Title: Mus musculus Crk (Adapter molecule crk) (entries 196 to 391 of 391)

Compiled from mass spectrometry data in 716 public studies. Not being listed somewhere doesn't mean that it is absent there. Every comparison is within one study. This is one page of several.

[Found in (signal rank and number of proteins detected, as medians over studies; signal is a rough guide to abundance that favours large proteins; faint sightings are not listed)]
caudate putamen	#940 of 1500 (1 study)
blood plasma	#1200 of 2400 (1 study)
cardiac endothelial cells	#1200 of 2100 (1 study)
thymus	#2200 of 7900 (2 studies)
mIMCD-3 cells	#1800 of 5100 (2 studies, 1300 to 2300)
muscle	#1500 of 3500 (2 studies, 1100 to 1900)
medial prefrontal cortex	#1300 of 2400 (1 study)
colon epithelial cells	#2100 of 6800 (3 studies, 1200 to 2400)
intestinal organoids	#1800 of 4600 (3 studies, 1800 to 2000)
urine	#1200 of 2000 (1 study)
metaphase II oocytes	#1100 of 1600 (1 study)
liver	#1900 of 5000 (80 studies, middle half 1500 to 2100)
blood progenitor cells	#2400 of 8300 (1 study)
mixed forebrain culture	#1500 of 3300 (1 study)
left atrium	#1900 of 5300 (2 studies, 1700 to 2100)
pulmonary artery smooth muscle cells	#1200 of 2200 (1 study)
preosteoclasts	#2000 of 5600 (1 study)
blastocyst	#1800 of 4400 (3 studies, 880 to 2000)
primary hepatocytes	#1900 of 4900 (2 studies, 1600 to 2100)
macrophages	#2000 of 5500 (2 studies, 1700 to 2200)
splenic red pulp macrophages	#2200 of 6400 (1 study)
skin	#1400 of 2600 (4 studies, 1000 to 1700)
ventral tegmental area	#1500 of 3200 (1 study)
prostate	#1500 of 3100 (2 studies, 1500 to 1600)
bone marrow	#2400 of 7600 (2 studies, 2000 to 2800)
quadriceps muscle	#1500 of 3100 (3 studies, 1000 to 2000)
neural progenitor cells	#1300 of 2400 (3 studies, 560 to 1900)
Purkinje cells	#1400 of 2600 (1 study)
peritoneal mast cells	#1900 of 4700 (1 study)
kidney cortex	#1200 of 1800 (1 study)
immortalized macrophages	#2000 of 4900 (1 study)
bone marrow-derived macrophages (Mus musculus with Mycobacterium avium)	#1300 of 2100 (1 study)
cultured hippocampal neurons	#1900 of 4400 (1 study)
cerebrospinal fluid	#1200 of 1900 (3 studies, 1100 to 1500)
RAW264.7 cells	#2000 of 4900 (5 studies, 960 to 2900)
testis	#2200 of 5900 (7 studies, 1200 to 3300)
Y1 cells	#1700 of 3400 (1 study)
inhibitory forebrain neurons	#1800 of 3800 (1 study)
cortical thymic epithelial cells	#1600 of 2900 (1 study)
peripheral nerve	#1600 of 2900 (1 study)
cortical GFP-negative cells	#2100 of 4700 (1 study)
femur	#1800 of 3700 (2 studies, 770 to 2900)
peritoneal exudate cells	#2100 of 4700 (1 study)
CLU177 cells	#2000 of 4100 (1 study)
hepatocytes	#2500 of 6600 (3 studies, 520 to 4000)
preMegE bone marrow progenitors	#2000 of 4200 (1 study)
kidney abscess (Mus musculus with Staphylococcus aureus)	#1400 of 2100 (1 study)
MH22a cells	#2500 of 6300 (1 study)
BMA3.1A7 cells	#2300 of 5500 (1 study)
muscle-tendon junction	#1800 of 3400 (1 study)
BV-2 cells	#2500 of 6200 (3 studies, 2400 to 3100)
kidney tubules	#2500 of 6100 (2 studies, 2400 to 2600)
Hoxb8-derived neutrophils	#2000 of 3900 (1 study)
embryonic stem cells	#2300 of 5000 (23 studies, middle half 1900 to 2600)
spermatocytes	#2700 of 7000 (1 study)
reticulocytes	#1600 of 2500 (1 study)
CGR8 cells	#2600 of 6000 (1 study)
colon epithelium (Mus musculus with Citrobacter rodentium)	#2600 of 6300 (1 study)
nucleus pulposus	#2200 of 4300 (1 study)
lymph node fibroblastic reticular cells	#1800 of 2800 (1 study)
hepatoma cells	#3100 of 8600 (1 study)
pre-B cells	#1900 of 3100 (1 study)
IMG microglial cells	#3100 of 7700 (2 studies, 2300 to 3900)
bone marrow inflammatory monocytes	#2800 of 6700 (1 study)
small intestine epithelium	#2300 of 4200 (2 studies, 2200 to 2400)
N9 microglia	#2800 of 6300 (1 study)
saliva	#1800 of 2700 (1 study)
GT1-7 cells	#2200 of 3700 (1 study)
spermatogonia	#2800 of 5900 (2 studies, 2600 to 2900)
forearm bone	#2900 of 6400 (1 study)
J774A.1 cells	#2900 of 5900 (1 study)
osteoclasts	#2200 of 3400 (1 study)
preCFU-E bone marrow progenitors	#2500 of 4400 (1 study)
kidney medullary cells	#2500 of 4200 (1 study)
Hoxb8 progenitor cells	#2700 of 4800 (1 study)
pelvis	#3100 of 6100 (1 study)
NSC-34 cells	#3200 of 6300 (1 study)
fetal liver HSPCs	#2500 of 3800 (1 study)
MutuDC cells	#3300 of 6400 (1 study)
γδT17 cells	#3300 of 6100 (1 study)
bone marrow pro/pre-B cells	#2800 of 4200 (1 study)
lung neutrophils	#2700 of 3800 (1 study)
activated B cells	#3900 of 7800 (2 studies, 3400 to 4300)
blood myeloid cells	#3500 of 6000 (1 study)
Ba/F3 cells	#3400 of 5700 (1 study)
CD4+ T cells	#3700 of 6600 (6 studies, 3200 to 4600)
CD8+ T cells	#3900 of 7100 (7 studies, 2000 to 4100)
hematopoietic progenitor cells	#3700 of 6600 (1 study)
AML cells	#3500 of 5600 (1 study)
cytotoxic T cells	#3900 of 6700 (4 studies, 3600 to 4400)
marginal zone B cells	#3300 of 4900 (1 study)
splenic marginal zone B cells	#3300 of 4900 (1 study)
mast cells	#4100 of 6600 (1 study)
round spermatids	#4000 of 6100 (2 studies, 3300 to 4600)
MIN6 cells	#4700 of 8300 (1 study)
Th2 cells	#4500 of 7200 (2 studies, 4000 to 5000)
B cells	#4200 of 6000 (3 studies, 2000 to 4500)
lymph node T cells	#4500 of 7000 (1 study)
T cells	#4900 of 7400 (1 study)

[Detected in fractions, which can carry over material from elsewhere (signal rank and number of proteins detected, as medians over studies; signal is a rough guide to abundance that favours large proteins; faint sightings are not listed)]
dental epithelium, nucleus	#260 of 2000 (1 study)
hippocampus, cytosol	#530 of 7800 (1 study)
cortical cultures, culture medium (Mus musculus with Human alphaherpesvirus 1)	#340 of 2600 (1 study)
cortical cultures, culture medium	#360 of 2500 (1 study)
embryonic fibroblasts, cytoplasm	#350 of 2000 (1 study)
mesothelial cells, cytosol	#510 of 4200 (1 study)
cerebral cortex, cytosol	#730 of 8200 (1 study)
bone marrow neutrophils, neutrophil extracellular traps (Mus musculus with SFTS virus)	#560 of 4200 (1 study)
retina outer nuclear layer, outer nuclear layer	#500 of 3200 (1 study)
fibroblasts, culture medium	#400 of 1900 (2 studies, 380 to 420)
small intestinal epithelial cells, cytosol	#720 of 4900 (1 study)
pancreatic cancer cells, culture medium	#560 of 2800 (1 study)
C2C12 cells, cytoplasm	#890 of 6900 (1 study)
iKras PDAC cells, OOPS organic phase	#590 of 2800 (1 study)
gonadal white adipocytes, culture medium	#960 of 6900 (1 study)
astrocytes, culture medium	#720 of 3400 (1 study)
lung, nuclear extract	#1100 of 7400 (1 study)
primary hepatocytes, culture medium	#670 of 2900 (1 study)
cortical neuron neurites, neurites	#860 of 4500 (1 study)
cerebral cortex, synaptosomes	#1200 of 8100 (1 study)
hippocampus, synaptosomes	#1300 of 6400 (2 studies)
dermal microvascular endothelial cells, extracellular vesicles	#950 of 3300 (1 study)
kidney, nuclear extract	#1400 of 7200 (1 study)
brain, synaptoneurosomes	#1100 of 4300 (1 study)
brain microvessels, microvascular fragments	#1600 of 9100 (1 study)
cerebral cortex, synaptoneurosomes	#1600 of 8600 (1 study)
primary myoblasts, cytoplasm	#1100 of 3800 (1 study)
bone marrow, cytoplasm	#1600 of 7300 (1 study)
gastrocnemius muscle, soluble fraction	#1200 of 4300 (1 study)
cortical neuron soma, soma	#1400 of 5800 (1 study)
striatum, synaptosomes	#1800 of 7800 (1 study)
heart, membranes	#1400 of 4900 (1 study)

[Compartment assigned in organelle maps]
actin-binding proteins	cortical neurons
cytoplasm	liver

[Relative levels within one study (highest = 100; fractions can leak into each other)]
4-cell embryo 100, late 2-cell embryo 93, late 1-cell embryo 79, morula 77, down to blastocyst 36
microglia 100, cultured microglia 98, BV-2 cells 35
kidney 100, heart 92, brain 81, large intestine 80, down to bone marrow 29
sciatic nerve 100, dorsal spinal cord 76, dorsal root ganglion 45, paw skin 32
fractions of neural stem cells: cytosol 100, whole 53, nucleus 10

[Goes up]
3T3-L1 adipocytes differentiated in culture; Lactobacillus reuteri lysate vs untreated, day 8 of differentiation: 1.8× (n=4)
heart tissue of mice; heterozygous Chchd10 mutant knock-in vs wild type: 1.5× (n=4)
neutrophils differentiated from mouse Hoxb8 cells for 4 days vs mouse Hoxb8 cell-derived progenitors, before differentiation; day 4 neutrophils vs day 0 progenitors, control cells: 1.7× (n=3)
inguinal white adipose tissue of adult male C57BL/6J mice; high-fat diet-induced obesity vs chow-fed control: 2.2× (n=5)
mouse macrophages in culture; Neisseria OMVs (50 µg/mL, 24 h) vs PBS: 1.8× (n=3)
cultured primary mouse mast cells; IgE and IL-33 vs untreated: 1.8× (n=4)
cultured primary mouse mast cells; IL-4 and IL-33 vs untreated: 2× (n=4)
cultured primary mouse mast cells; IgE, IL-4 and IL-33 vs untreated: 2.1× (n=4)
SILAC heavy-labelled mouse MIN6 insulinoma cells; lean-mouse adipocyte EVs (SEC) vs vehicle: 2× (n=4)
oocyte-like cells (mini-oocytes) induced in culture from mouse embryonic stem cells vs fully grown oocytes collected from ovaries of mice; 4F mini-oocytes (day 21) vs in vivo fully grown oocytes: 1.5× (n=3)
mouse NIH-3T3 fibroblasts; valinomycin vs vehicle: 1.6× (n=3)
sorted male germ cells from mouse testis; round spermatids vs late diplotene spermatocytes: 1.5× (n=3)

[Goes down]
aorta segments of adult male Apoe-/- mice; angiotensin II infusion vs saline: 1.7× (n=48)
B cells purified from lymph nodes of adult C57BL/6 mice; anti-IgM + anti-CD40 + IL-4 (40 h) vs naive: 1.6× (n=3)
blastocysts from C57BL/6J female x PWK/PhJ male mice, cultured in vitro from 8-cell embryos vs full-grown oocytes of C57BL/6J female mice; blastocyst vs full-grown oocyte: 1.7× (n=2)
CD8+ T cells from wild-type mice; CD3/CD28 stimulation for 48 h vs not stimulated, Foxk1 knockout: 2.2× (n=4)
cerebellar synaptosomes of postnatal day 14 mice; Cstb knockout vs wild type: 1.7× (n=5)
EpCAM+ colonic epithelial cells sorted from distal colon of C57BL/6 mice; wild-type C. rodentium-attached cells (6 dpi) vs uninfected: 2.8× (n=3)
EpCAM+ colonic epithelial cells sorted from distal colon of C57BL/6 mice; CRM12 C. rodentium-attached cells (6 dpi) vs uninfected: 2.6× (n=3)
EpCAM+ colonic epithelial cells sorted from distal colon of C57BL/6 mice; C. rodentium-attached vs non-attached cells, wild-type infection at 6 dpi: 1.4× (n=3)
EpCAM+ colonic epithelial cells sorted from distal colon of C57BL/6 mice; C. rodentium-attached vs non-attached cells, CRM12 infection at 6 dpi: 1.6× (n=3)
mouse embryonic fibroblasts and early iPSC colonies during reprogramming with Yamanaka factors; CYLD-deficient vs wild-type, day 3 of reprogramming: 2.2× (n=3)
mouse embryonic fibroblasts and early iPSC colonies during reprogramming with Yamanaka factors; CYLD-deficient vs wild-type, day 4 of reprogramming: 3× (n=3)
intestinal epithelial cells isolated from the colon of mice; wild-type Citrobacter rodentium infection vs uninfected: 1.6× (n=2)
mouse embryonic fibroblast (MEF) cells; osmotic stress (sucrose 450 mosm/L, 24 h) vs control medium, both mock transfected: 1.9× (n=5)
primary hepatocytes isolated from liver of adult male C57BL/6NTac mice and 2D-cultured vs liver of adult male C57BL/6NTac mice; 24 h 2D culture of primary hepatocytes vs whole liver: 1.8× (n=8)
sorted male germ cells from mouse testis; zygotene vs leptotene spermatocytes: 1.6× (n=3)

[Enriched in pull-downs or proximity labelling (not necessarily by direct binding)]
streptavidin pull-downs of biotinylated proteins from cultured mouse embryonic cortical neurons; Myc-BirA*-TRIM9 deltaRING pull-down vs Myc-BirA* alone: 2.1× (n=2)
biotin-phenol proximity-labeled streptavidin pull-downs from AAV-infected primary mouse cortical neurons; APEX2-CDK3 proximity labeling vs control AAV: 3.8× (n=3)
streptavidin pull-downs of BirA*-fusion proximity labeling in mouse embryonic fibroblasts (MEFs); BirA*-Roquin-1 pull-down vs BirA* alone: 3.7× (n=4)
streptavidin pull-downs of biotinylated proteins from mouse im-PSC-C2 pancreatic fibroblasts; BirA*-ILK proximity labelling vs BirA* control: 3.3× (n=3)
streptavidin pull-downs from striatum of adult mice with APEX2 expressed in dopaminergic neurons; APEX2 labeling vs APEX2-negative control: quantified only in Str APEX2 (n=4)

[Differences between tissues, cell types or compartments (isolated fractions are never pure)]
Mus musculus; brain capillary fraction vs whole brain lysate: 3.4× lower (n=4)
Mus musculus; dorsal spinal cord vs dorsal root ganglia: 1.7× higher (n=6)
FACS-sorted cells from mouse embryonic stem cell-derived gastruloids; BFP-positive vs reporter-negative cells: 1.6× lower (n=3)
Mus musculus; kidney vs brain: 1.4× lower (n=2)
Mus musculus nuclear extract; kidney vs liver, ZT4: 4.4× higher (n=3)
Mus musculus nuclear extract; kidney vs liver, ZT7: 3.5× higher (n=3)
Mus musculus nuclear extract; kidney vs liver, ZT10: 2× higher (n=3)
Mus musculus; liver vs brain: 1.5× lower (n=2)
Mus musculus; liver vs brain: 1.7× lower (n=2)
Mus musculus nuclear extract; lung vs liver, ZT7: 8.6× higher (n=3)
Mus musculus nuclear extract; lung vs liver, ZT10: 3× higher (n=3)
mouse neural stem cells; nucleus vs whole cell input: 4.6× lower (n=4)
mouse neural stem cells; nucleus vs cytosol: 9.2× lower (n=4)
Mus musculus; preCFU-E vs preMegE, both wild type: 1.7× lower (n=3)
Mus musculus; outer nuclear layer vs photoreceptor segments, in control mice: 3.7× higher (n=6)
Mus musculus; epithelial cell-enriched fraction vs whole jejunum tissue: 1.6× lower (n=9)
Mus musculus T-cell blasts; TIS vs parental cell lysate: 6.3× higher (n=3)

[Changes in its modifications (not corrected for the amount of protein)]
S125 phosphorylation (Q64010): mouse 3T3-L1 adipocytes differentiated in culture; insulin (100 nM, 10 min) vs no insulin, in control cells: 3.6× higher (n=6)
S125 phosphorylation (Q64010): mouse 3T3-L1 adipocytes differentiated in culture; insulin (100 nM, 10 min) vs no insulin, in MPQ-treated cells: 2.5× higher (n=4)
S125 phosphorylation (Q64010): mouse 3T3-L1 adipocytes differentiated in culture; chronic insulin vs untreated, both insulin-stimulated: 2.3× lower (n=4)
S125 phosphorylation (Q64010): ULK1/ULK2 double knockout mouse embryonic fibroblasts; HBSS starvation (1 h) vs fed DMEM, in ULK1-re-expressing cells: 4.7× lower (n=5)
S125 phosphorylation (Q64010): liver of mice; long-acting glucagon analogue vs vehicle, chow diet: 8.1× higher (n=4)
S125 phosphorylation (Q64010): liver of mice; long-acting glucagon analogue vs vehicle, wild type on high-fat diet: 6× higher (n=4)
S96 phosphorylation (Q64010): quiescent primary lung fibroblasts from mice, grown to confluence in culture; 32 °C vs 37 °C, both in 350 mOsm/l medium: 2× lower (n=2)
Y136 phosphorylation (Q64010): mouse NMuMG mammary epithelial cells stably expressing the indicated construct; Fgfr2 lacking exon 18 fused to Bicc1 vs full-length Fgfr2 fused to Bicc1: 1.6× higher (n=3)
Y136 phosphotyrosine (Q64010): mouse NMuMG mammary epithelial cells stably expressing the indicated construct; Fgfr2 lacking exon 18 vs full-length Fgfr2: 3.3× lower (n=3)